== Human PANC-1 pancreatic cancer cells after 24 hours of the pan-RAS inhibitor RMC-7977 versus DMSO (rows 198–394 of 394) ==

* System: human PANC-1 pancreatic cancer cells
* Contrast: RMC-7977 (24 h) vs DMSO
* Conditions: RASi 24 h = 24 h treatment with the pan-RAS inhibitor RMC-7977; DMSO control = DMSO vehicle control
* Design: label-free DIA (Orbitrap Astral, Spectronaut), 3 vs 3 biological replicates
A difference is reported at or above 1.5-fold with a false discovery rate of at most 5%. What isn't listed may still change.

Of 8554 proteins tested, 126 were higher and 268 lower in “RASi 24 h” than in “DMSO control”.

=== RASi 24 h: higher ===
ACYP2 (Acylphosphatase-2) [P14621]: 1.6×, 3/3 agree, q=0.02; LGMN (Legumain) [Q99538]: 1.6×, 3/3 agree, q=0.007; LAMA5 (Laminin subunit alpha-5) [O15230]: 1.6×, 3/3 agree, q=0.005; GSTM3 (Glutathione S-transferase Mu 3) [P21266]: 1.6×, 3/3 agree, q=0.01; BCAS3 (BCAS3 microtubule associated cell migration factor) [Q9H6U6]: 1.6×, 3/3 agree, q=0.02; CPS1 (Carbamoyl-phosphate synthase [ammonia], mitochondrial) [P31327]: 1.6×, 3/3 agree, q=0.05; ISCU (Iron-sulfur cluster assembly enzyme ISCU) [Q9H1K1]: 1.6×, 3/3 agree, q=0.01; LDB1 (LIM domain-binding protein 1) [Q86U70]: 1.6×, 3/3 agree, q=0.007; PHYH (Phytanoyl-CoA dioxygenase, peroxisomal) [O14832]: 1.6×, 3/3 agree, q=0.001; FADS2 (Acyl-CoA 6-desaturase) [O95864]: 1.6×, 3/3 agree, q=0.03; PAX2 (Paired box protein Pax-2) [Q02962]: 1.5×, 3/3 agree, q=0.02; HOXC9 (Homeobox protein Hox-C9) [P31274]: 1.5×, 3/3 agree, q=0.01; HOXC13 (Homeobox protein Hox-C13) [P31276]: 1.5×, 3/3 agree, q=0.003; JMJD8 (JmjC domain-containing protein 8) [Q96S16]: 1.5×, 3/3 agree, q=0.03; FAM117B (Protein FAM117B) [Q6P1L5]: 1.5×, 3/3 agree, q=0.006; CPLX1 (Complexin-1) [O14810]: 1.5×, 3/3 agree, q=0.05; CLN5 (Bis(monoacylglycero)phosphate synthase CLN5) [O75503]: 1.5×, 3/3 agree, q=0.04; FN3K (Fructosamine-3-kinase) [Q9H479]: 1.5×, 3/3 agree, q=0.009; TXNRD1 (Thioredoxin reductase 1, cytoplasmic) [Q16881]: 1.5×, 3/3 agree, q=0.05; FBXL8 (F-box/LRR-repeat protein 8) [Q96CD0]: 1.5×, 3/3 agree, q=0.03; JAGN1 (Protein jagunal homolog 1) [Q8N5M9]: 1.5×, 3/3 agree, q=0.05; IFI30 (Gamma-interferon-inducible lysosomal thiol reductase) [P13284]: 1.5×, 3/3 agree, q=0.02; ANKRD36C (Ankyrin repeat domain-containing protein 36C) [Q5JPF3]: 1.5×, 3/3 agree, q=0.03; TRAK1 (Trafficking kinesin-binding protein 1) [Q9UPV9]: 1.5×, 3/3 agree, q=0.04; CDKN2C (Cyclin-dependent kinase 4 inhibitor C) [P42773]: 1.5×, 3/3 agree, q=0.01.
MYL9 (Myosin regulatory light polypeptide 9) [P24844]: 1.5×, 3/3 agree, q=0.04; CCDC106 (Coiled-coil domain-containing protein 106) [Q9BWC9]: 1.5×, 3/3 agree, q=0.02; EPHA7 (Ephrin type-A receptor 7) [Q15375]: 1.5×, 3/3 agree, q=0.02.

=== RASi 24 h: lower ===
DIAPH3 (Protein diaphanous homolog 3) [Q9NSV4]: 2×, 3/3 agree, q=0.006; HASPIN (Serine/threonine-protein kinase haspin) [Q8TF76]: 2×, 3/3 agree, q=0.01; BUB1B (Mitotic checkpoint serine/threonine-protein kinase BUB1 beta) [O60566]: 2×, 3/3 agree, q=0.0003; FAM111B (Serine protease FAM111B) [Q6SJ93]: 2×, 3/3 agree, q=0.002; RBBP8 (DNA endonuclease RBBP8) [Q99708]: 2×, 3/3 agree, q=0.02; SLF1 (SMC5-SMC6 complex localization factor protein 1) [Q9BQI6]: 2×, 3/3 agree, q=0.05; FIGNL1 (Fidgetin-like protein 1) [Q6PIW4]: 2×, 3/3 agree, q=0.001; ORC6 (Origin recognition complex subunit 6) [Q9Y5N6]: 2×, 3/3 agree, q=0.006.
RAD54B (DNA repair and recombination protein RAD54B) [Q9Y620]: 2×, 3/3 agree, q=0.002; SASS6 (Spindle assembly abnormal protein 6 homolog) [Q6UVJ0]: 2×, 3/3 agree, q=0.001; ASPM (Abnormal spindle-like microcephaly-associated protein) [Q8IZT6]: 2×, 3/3 agree, q=0.01; DEPDC1 (DEP domain-containing protein 1A) [Q5TB30]: 2×, 3/3 agree, q=0.04; SKA3 (Spindle and kinetochore-associated protein 3) [Q8IX90]: 2×, 3/3 agree, q=0.003; CCN2 (CCN family member 2) [P29279]: 2×, 3/3 agree, q=0.002; DDX11 (ATP-dependent DNA helicase DDX11) [Q96FC9]: 2×, 3/3 agree, q=0.02; KIF20A (Kinesin-like protein KIF20A) [O95235]: 2×, 3/3 agree, q=0.0009.
CENPF (Centromere protein F) [P49454]: 1.9×, 3/3 agree, q=0.0004; FRMD4A (FERM domain-containing protein 4A) [Q9P2Q2]: 1.9×, 3/3 agree, q=0.01; PHLDA1 (Pleckstrin homology-like domain family A member 1) [Q8WV24]: 1.9×, 3/3 agree, q=0.0003; ARHGAP31 (Rho GTPase-activating protein 31) [Q2M1Z3]: 1.9×, 3/3 agree, q=0.02; BRIP1 (Fanconi anemia group J protein) [Q9BX63]: 1.9×, 3/3 agree, q=0.02; RAD51 (DNA repair protein RAD51 homolog 1) [Q06609]: 1.9×, 3/3 agree, q=0.005; MIS18BP1 (Mis18-binding protein 1) [Q6P0N0]: 1.9×, 3/3 agree, q=0.02; CENPI (Centromere protein I) [Q92674]: 1.9×, 3/3 agree, q=0.001.
KIF18A (Kinesin-like protein KIF18A) [Q8NI77]: 1.9×, 3/3 agree, q=0.03; CCN1 (CCN family member 1) [O00622]: 1.9×, 3/3 agree, q=0.002; MLPH (Melanophilin) [Q9BV36]: 1.9×, 3/3 agree, q=0.004; SH3PXD2A (SH3 and PX domain-containing protein 2A) [Q5TCZ1]: 1.9×, 3/3 agree, q=0.009; RFWD3 (E3 ubiquitin-protein ligase RFWD3) [Q6PCD5]: 1.9×, 3/3 agree, q=0.04; NEK4 (Serine/threonine-protein kinase Nek4) [P51957]: 1.9×, 3/3 agree, q=0.04; CDCA3 (Cell division cycle-associated protein 3) [Q99618]: 1.9×, 3/3 agree, q=0.0005; OBI1 (ORC ubiquitin ligase 1) [Q5W0B1]: 1.9×, 3/3 agree, q=0.002.
ERRFI1 (ERBB receptor feedback inhibitor 1) [Q9UJM3]: 1.9×, 3/3 agree, q=0.0007; DDX11L8 (Putative ATP-dependent DNA helicase DDX11-like protein 8) [A8MPP1]: 1.9×, 3/3 agree, q=0.002; RAP1GAP2 (Rap1 GTPase-activating protein 2) [Q684P5]: 1.9×, 3/3 agree, q=0.04; TTK (Dual specificity protein kinase TTK) [P33981]: 1.9×, 3/3 agree, q=0.0008; MELK (Maternal embryonic leucine zipper kinase) [Q14680]: 1.9×, 3/3 agree, q=0.007; BRCA1 (Breast cancer type 1 susceptibility protein) [P38398]: 1.9×, 3/3 agree, q=0.02; GEN1 (Flap endonuclease GEN homolog 1) [Q17RS7]: 1.8×, 3/3 agree, q=0.01; TACC3 (Transforming acidic coiled-coil-containing protein 3) [Q9Y6A5]: 1.8×, 3/3 agree, q=0.007.
PTTG1 (Securin) [O95997]: 1.8×, 3/3 agree, q=0.01; HMMR (Hyaluronan mediated motility receptor) [O75330]: 1.8×, 3/3 agree, q=0.0004; FIRRM (FIGNL1-interacting regulator of recombination and mitosis) [Q9NSG2]: 1.8×, 3/3 agree, q=0.004; EPHA2 (Ephrin type-A receptor 2) [P29317]: 1.8×, 3/3 agree, q=0.002; KIF11 (Kinesin-like protein KIF11) [P52732]: 1.8×, 3/3 agree, q=0.0002; PRAG1 (Inactive tyrosine-protein kinase PRAG1) [Q86YV5]: 1.8×, 3/3 agree, q=0.002; NUSAP1 (Nucleolar and spindle-associated protein 1) [Q9BXS6]: 1.8×, 3/3 agree, q=0.0009; LAMC2 (Laminin subunit gamma-2) [Q13753]: 1.8×, 3/3 agree, q=0.03.
DTL (Denticleless protein homolog) [Q9NZJ0]: 1.8×, 3/3 agree, q=0.03; LIMD2 (LIM domain-containing protein 2) [Q9BT23]: 1.8×, 3/3 agree, q=0.03; CFAP43 (Cilia- and flagella-associated protein 43) [Q8NDM7]: 1.8×, 3/3 agree, q=0.02; CEP152 (Centrosomal protein of 152 kDa) [O94986]: 1.8×, 3/3 agree, q=0.03; ZWINT (Outer kinetochore KNL1 complex subunit ZWINT) [O95229]: 1.8×, 3/3 agree, q=0.001; LIPG (Endothelial lipase) [Q9Y5X9]: 1.8×, 3/3 agree, q=0.01; LGALS8 (Galectin-8) [O00214]: 1.8×, 3/3 agree, q=0.002; SLBP (Histone RNA hairpin-binding protein) [Q14493]: 1.8×, 3/3 agree, q=0.006.
DOCK4 (Dedicator of cytokinesis protein 4) [Q8N1I0]: 1.8×, 3/3 agree, q=0.03; CD68 (Macrosialin) [P34810]: 1.8×, 3/3 agree, q=0.01; SHCBP1 (SHC SH2 domain-binding protein 1) [Q8NEM2]: 1.8×, 3/3 agree, q=0.02; ICAM1 (Intercellular adhesion molecule 1) [P05362]: 1.8×, 3/3 agree, q=0.002; GAS2L3 (GAS2-like protein 3) [Q86XJ1]: 1.8×, 3/3 agree, q=0.03; CHAF1B (Chromatin assembly factor 1 subunit B) [Q13112]: 1.8×, 3/3 agree, q=0.002; MAST2 (Microtubule-associated serine/threonine-protein kinase 2) [Q6P0Q8]: 1.8×, 3/3 agree, q=0.05; RAD18 (E3 ubiquitin-protein ligase RAD18) [Q9NS91]: 1.8×, 3/3 agree, q=0.005.
BIRC5 (Baculoviral IAP repeat-containing protein 5) [O15392]: 1.8×, 3/3 agree, q=0.003; RAD51AP1 (RAD51-associated protein 1) [Q96B01]: 1.8×, 3/3 agree, q=0.003; PLCH2 (1-phosphatidylinositol 4,5-bisphosphate phosphodiesterase eta-2) [O75038]: 1.8×, 3/3 agree, q=0.03; F2RL1 (Proteinase-activated receptor 2) [P55085]: 1.8×, 3/3 agree, q=0.01; PSRC1 (Proline/serine-rich coiled-coil protein 1) [Q6PGN9]: 1.8×, 3/3 agree, q=0.01; KIF23 (Kinesin-like protein KIF23) [Q02241]: 1.8×, 3/3 agree, q=0.0005; RB1 (Retinoblastoma-associated protein) [P06400]: 1.8×, 3/3 agree, q=0.0007; PHLDA2 (Pleckstrin homology-like domain family A member 2) [Q53GA4]: 1.8×, 3/3 agree, q=0.0005.
FANCI (Fanconi anemia group I protein) [Q9NVI1]: 1.7×, 3/3 agree, q=0.003; MASTL (Serine/threonine-protein kinase greatwall) [Q96GX5]: 1.7×, 3/3 agree, q=0.006; ORC1 (Origin recognition complex subunit 1) [Q13415]: 1.7×, 3/3 agree, q=0.008; MKI67 (Proliferation marker protein Ki-67) [P46013]: 1.7×, 3/3 agree, q=0.0003; SELENOK (Selenoprotein K) [Q9Y6D0]: 1.7×, 3/3 agree, q=0.02; SMOX (Spermine oxidase) [Q9NWM0]: 1.7×, 3/3 agree, q=0.005; SELENOS (Selenoprotein S) [Q9BQE4]: 1.7×, 3/3 agree, q=0.003; MYBL2 (Myb-related protein B) [P10244]: 1.7×, 3/3 agree, q=0.04.
SINHCAF (SIN3-HDAC complex-associated factor) [Q9NP50]: 1.7×, 3/3 agree, q=0.02; CHAF1A (Chromatin assembly factor 1 subunit A) [Q13111]: 1.7×, 3/3 agree, q=0.003; TYMS (Thymidylate synthase) [P04818]: 1.7×, 3/3 agree, q=0.001; ESRRA (Steroid hormone receptor ERR1) [P11474]: 1.7×, 3/3 agree, q=0.02; TAF1B (TATA box-binding protein-associated factor RNA polymerase I subunit B) [Q53T94]: 1.7×, 3/3 agree, q=0.04; ITPRIP (Inositol 1,4,5-trisphosphate receptor-interacting protein) [Q8IWB1]: 1.7×, 3/3 agree, q=0.002; SPAG5 (Sperm-associated antigen 5) [Q96R06]: 1.7×, 3/3 agree, q=0.0004; B3GNT7 (UDP-GlcNAc:betaGal beta-1,3-N-acetylglucosaminyltransferase 7) [Q8NFL0]: 1.7×, 3/3 agree, q=0.003.
TIMELESS (Protein timeless homolog) [Q9UNS1]: 1.7×, 3/3 agree, q=0.003; DLGAP5 (Disks large-associated protein 5) [Q15398]: 1.7×, 3/3 agree, q=0.006; HOXB6 (Homeobox protein Hox-B6) [P17509]: 1.7×, 3/3 agree, q=0.03; CCND1 (G1/S-specific cyclin-D1) [P24385]: 1.7×, 3/3 agree, q=0.02; MYBL1 (Myb-related protein A) [P10243]: 1.7×, 3/3 agree, q=0.005; KIF14 (Kinesin-like protein KIF14) [Q15058]: 1.7×, 3/3 agree, q=0.009; NCAPD3 (Condensin-2 complex subunit D3) [P42695]: 1.7×, 3/3 agree, q=0.008; KCNN4 (Intermediate conductance calcium-activated potassium channel protein 4) [O15554]: 1.7×, 3/3 agree, q=0.04.
YRDC (Threonylcarbamoyl-AMP synthase) [Q86U90]: 1.7×, 3/3 agree, q=0.005; MICAL2 ([F-actin]-monooxygenase MICAL2) [O94851]: 1.7×, 3/3 agree, q=0.001; DBF4 (Protein DBF4 homolog A) [Q9UBU7]: 1.7×, 3/3 agree, q=0.03; CDC45 (Cell division control protein 45 homolog) [O75419]: 1.7×, 3/3 agree, q=0.02; STK17A (Serine/threonine-protein kinase 17A) [Q9UEE5]: 1.7×, 3/3 agree, q=0.008; MUS81 (Structure-specific endonuclease subunit MUS81) [Q96NY9]: 1.7×, 3/3 agree, q=0.04; HYLS1 (Centriolar and ciliogenesis-associated protein HYLS1) [Q96M11]: 1.7×, 3/3 agree, q=0.04; OASL (2'-5'-oligoadenylate synthase-like protein) [Q15646]: 1.7×, 3/3 agree, q=0.008.
PDSS1 (All trans-polyprenyl-diphosphate synthase PDSS1) [Q5T2R2]: 1.6×, 3/3 agree, q=0.03; JUNB (Transcription factor JunB) [P17275]: 1.6×, 3/3 agree, q=0.02; BLTP1 (Bridge-like lipid transfer protein family member 1) [Q2LD37]: 1.6×, 3/3 agree, q=0.01; TK1 (Thymidine kinase, cytosolic) [P04183]: 1.6×, 3/3 agree, q=0.03; XRCC3 (DNA repair protein XRCC3) [O43542]: 1.6×, 3/3 agree, q=0.03; SFRP1 (Secreted frizzled-related protein 1) [Q8N474]: 1.6×, 3/3 agree, q=0.02; POC5 (Centrosomal protein POC5) [Q8NA72]: 1.6×, 3/3 agree, q=0.04; OIP5 (Protein Mis18-beta) [O43482]: 1.6×, 3/3 agree, q=0.006.
SLF2 (SMC5-SMC6 complex localization factor protein 2) [Q8IX21]: 1.6×, 3/3 agree, q=0.005; UBASH3B (Ubiquitin-associated and SH3 domain-containing protein B) [Q8TF42]: 1.6×, 3/3 agree, q=0.005; CEP120 (Centrosomal protein of 120 kDa) [Q8N960]: 1.6×, 3/3 agree, q=0.05; CENPK (Centromere protein K) [Q9BS16]: 1.6×, 3/3 agree, q=0.03; KIF15 (Kinesin-like protein KIF15) [Q9NS87]: 1.6×, 3/3 agree, q=0.003; POLR3D (DNA-directed RNA polymerase III subunit RPC4) [P05423]: 1.6×, 3/3 agree, q=0.02; TRIM7 (E3 ubiquitin-protein ligase TRIM7) [Q9C029]: 1.6×, 3/3 agree, q=0.04; BHLHE41 (Class E basic helix-loop-helix protein 41) [Q9C0J9]: 1.6×, 3/3 agree, q=0.05.
PHF19 (PHD finger protein 19) [Q5T6S3]: 1.6×, 3/3 agree, q=0.04; CDC42EP2 (Cdc42 effector protein 2) [O14613]: 1.6×, 3/3 agree, q=0.04; UBE2T (Ubiquitin-conjugating enzyme E2 T) [Q9NPD8]: 1.6×, 3/3 agree, q=0.001; TOPBP1 (DNA topoisomerase 2-binding protein 1) [Q92547]: 1.6×, 3/3 agree, q=0.004; PRIM2 (DNA primase large subunit) [P49643]: 1.6×, 3/3 agree, q=0.003; RIN1 (Ras and Rab interactor 1) [Q13671]: 1.6×, 3/3 agree, q=0.007; MMS22L (Protein MMS22-like) [Q6ZRQ5]: 1.6×, 3/3 agree, q=0.006; SLFN13 (Schlafen family member 13) [Q68D06]: 1.6×, 3/3 agree, q=0.04.
SH3RF1 (E3 ubiquitin-protein ligase SH3RF1) [Q7Z6J0]: 1.6×, 3/3 agree, q=0.02; CTNNAL1 (Alpha-catulin) [Q9UBT7]: 1.6×, 3/3 agree, q=0.004; HAUS2 (HAUS augmin-like complex subunit 2) [Q9NVX0]: 1.6×, 3/3 agree, q=0.02; PRIM1 (DNA primase small subunit) [P49642]: 1.6×, 3/3 agree, q=0.002; CTTNBP2NL (CTTNBP2 N-terminal-like protein) [Q9P2B4]: 1.6×, 3/3 agree, q=0.002; NUF2 (Kinetochore protein Nuf2) [Q9BZD4]: 1.6×, 3/3 agree, q=0.005; DNMBP (Dynamin-binding protein) [Q6XZF7]: 1.6×, 3/3 agree, q=0.002; OTUB2 (Ubiquitin thioesterase OTUB2) [Q96DC9]: 1.6×, 3/3 agree, q=0.01.
ACD (Adrenocortical dysplasia protein homolog) [Q96AP0]: 1.6×, 3/3 agree, q=0.04; RAD51C (DNA repair protein RAD51 homolog 3) [O43502]: 1.6×, 3/3 agree, q=0.03; NDC80 (Kinetochore protein NDC80 homolog) [O14777]: 1.6×, 3/3 agree, q=0.002; TRIM27 (Zinc finger protein RFP) [P14373]: 1.6×, 3/3 agree, q=0.006; PRSS23 (Serine protease 23) [O95084]: 1.6×, 3/3 agree, q=0.002; APEX2 (DNA-(apurinic or apyrimidinic site) endonuclease 2) [Q9UBZ4]: 1.6×, 3/3 agree, q=0.04; CIP2A (Protein CIP2A) [Q8TCG1]: 1.6×, 3/3 agree, q=0.004; WEE1 (Wee1-like protein kinase) [P30291]: 1.6×, 3/3 agree, q=0.01.
RRM2 (Ribonucleoside-diphosphate reductase subunit M2) [P31350]: 1.6×, 3/3 agree, q=0.02; IFIT2 (Interferon-induced protein with tetratricopeptide repeats 2) [P09913]: 1.6×, 3/3 agree, q=0.004; KIF4A (Chromosome-associated kinesin KIF4A) [O95239]: 1.6×, 3/3 agree, q=0.0009; USP1 (Ubiquitin carboxyl-terminal hydrolase 1) [O94782]: 1.6×, 3/3 agree, q=0.03; BAZ1A (Bromodomain adjacent to zinc finger domain protein 1A) [Q9NRL2]: 1.6×, 3/3 agree, q=0.002; CIT (Citron Rho-interacting kinase) [O14578]: 1.5×, 3/3 agree, q=0.004; CABIN1 (Calcineurin-binding protein cabin-1) [Q9Y6J0]: 1.5×, 3/3 agree, q=0.04; MBD4 (Methyl-CpG-binding domain protein 4) [O95243]: 1.5×, 3/3 agree, q=0.02.
RIF1 (Telomere-associated protein RIF1) [Q5UIP0]: 1.5×, 3/3 agree, q=0.004; RIPOR1 (Rho family-interacting cell polarization regulator 1) [Q6ZS17]: 1.5×, 3/3 agree, q=0.03; POLE (DNA polymerase epsilon catalytic subunit A) [Q07864]: 1.5×, 3/3 agree, q=0.002; CENPH (Centromere protein H) [Q9H3R5]: 1.5×, 3/3 agree, q=0.006; FANCD2 (Fanconi anemia group D2 protein) [Q9BXW9]: 1.5×, 3/3 agree, q=0.007; NPAT (Protein NPAT) [Q14207]: 1.5×, 3/3 agree, q=0.05; NCAPD2 (Condensin complex subunit 1) [Q15021]: 1.5×, 3/3 agree, q=0.002; NT5E (5'-nucleotidase) [P21589]: 1.5×, 3/3 agree, q=0.008.
DESI2 (Deubiquitinase DESI2) [Q9BSY9]: 1.5×, 3/3 agree, q=0.01; NR2C1 (Nuclear receptor subfamily 2 group C member 1) [P13056]: 1.5×, 3/3 agree, q=0.04; THAP11 (THAP domain-containing protein 11) [Q96EK4]: 1.5×, 3/3 agree, q=0.03; TOR4A (Torsin-4A) [Q9NXH8]: 1.5×, 3/3 agree, q=0.003; TOP3A (DNA topoisomerase 3-alpha) [Q13472]: 1.5×, 3/3 agree, q=0.01; IQGAP3 (Ras GTPase-activating-like protein IQGAP3) [Q86VI3]: 1.5×, 3/3 agree, q=0.02; POC1A (POC1 centriolar protein homolog A) [Q8NBT0]: 1.5×, 3/3 agree, q=0.02; CEP55 (Centrosomal protein of 55 kDa) [Q53EZ4]: 1.5×, 3/3 agree, q=0.005.
CDC25C (M-phase inducer phosphatase 3) [P30307]: 1.5×, 3/3 agree, q=0.02.